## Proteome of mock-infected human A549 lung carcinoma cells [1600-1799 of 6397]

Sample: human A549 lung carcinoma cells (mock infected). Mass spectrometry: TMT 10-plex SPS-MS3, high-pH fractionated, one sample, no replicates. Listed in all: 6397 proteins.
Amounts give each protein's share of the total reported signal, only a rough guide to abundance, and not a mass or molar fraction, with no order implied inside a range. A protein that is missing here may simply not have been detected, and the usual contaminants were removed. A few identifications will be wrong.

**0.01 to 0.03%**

AAAS
AACS
AASDHPPT
ABCF3
ABTB3
ACAA2
ACOT7
ACP1
ACTR1A
ADAM17
ADAM9
ADRM1
AFG2A
AIMP2
AK4
ANP32E
AP3M1
ARFGAP1
ARHGAP1
ARHGAP12
ARL2
ARMT1
ARPC3
ARRB2
ATG3
ATG7
ATP6V1H
BICC1
BICD2
BIN1
BPNT2
BRD4
BRIX1
CAMSAP2
CDK12
CLMN
CLTA
CLU
COPS6
CPSF7
CRAT
CRK
CTCF
CTPS2
DAPK1
DCAF1
DCTPP1
DDX39A
DNAJC10
DNTTIP2
ERGIC1
ERMP1
FADS2
FAF1
FAM136A
FASTKD2
FECH
FERMT2
FHL2
FN1
GALK1
GLYR1
GNAQ
GNPAT
GOLM1
GPATCH8
GPHN
GRSF1
GTF2F1
HIBADH
HMMR
HTT
IGBP1
IGF1R
IKBKG
INTS1
IREB2
KDM2A
LACTB
LANCL1
LBR
LEO1
LRPAP1
LSG1
LZIC
MAP2K3
MARCKS
MAVS
MBOAT7
MED1
MET
METTL3
MLH1
MMS19
MPHOSPH10
MRC2
MRPL49
MRPS5
MSI2
MTCH2
MYLK
NANS
NAPG
NDUFV3
NOA1
NOL6
NOSIP
NT5DC1
NUTF2
PAFAH1B3
PAK4
PDCL3
PEPD
PFKL
PGM2L1
PMPCB
PNO1
POLR1E
POLR1G
PPIH
PPM1B
PPP4R2
PRKACA
PSMD5
PTCD3
PTPRF
PWP2
PXN
QNG1
RAB13
RBM19
RBM27
RBM47
RBM6
RDH11
REEP5
RFC3
RHOT2
RPL27A
RPL37
RPP30
RPRD2
RPS26
RPS27
RRP1
RRP9
SCAF1
SCD
SEC22B
SEC23B
SEC24B
SERPINE1
SF3A2
SH3BGRL
SIRPA
SLC25A11
SLC25A6
SLC39A10
SMC6
SNRPB2
SRGAP1
SRM
SRSF3
STRN
STXBP2
SULT2B1
SVIL
TBC1D9B
TBRG4
TELO2
THOC5
THUMPD1
TIGAR
TKFC
TPD52L2
TRNT1
TSN
TTC27
TUBGCP2
TXNDC17
UBA3
UBASH3B
UBE2S
UBE3A
UBE4B
UBXN1
UCHL5
UCK2
UEVLD
UQCRFS1
USP11
UTP25
UTP4
VAPB
VPS13A
VPS4B
WDR11
WDR33
YTHDF2
ZNFX1